## Baalc (Brain and acute leukemia cytoplasmic protein), Mus musculus

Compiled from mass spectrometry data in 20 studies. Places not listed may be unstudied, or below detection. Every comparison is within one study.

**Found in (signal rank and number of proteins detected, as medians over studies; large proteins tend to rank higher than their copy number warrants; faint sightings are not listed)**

- astrocytes; no. 1200 of 6200 (1 study)
- cortex; no. 2100 of 6700 (1 study)
- hippocampus; no. 2900 of 6400 (6 studies, 680 to 5100)
- cerebral cortex; no. 3300 of 7500 (2 studies, 1100 to 5500)
- brain; no. 3700 of 7400 (9 studies, middle half 3400 to 4400)
- cerebellum; no. 4500 of 7000 (2 studies)
- thalamus; no. 5700 of 8800 (1 study)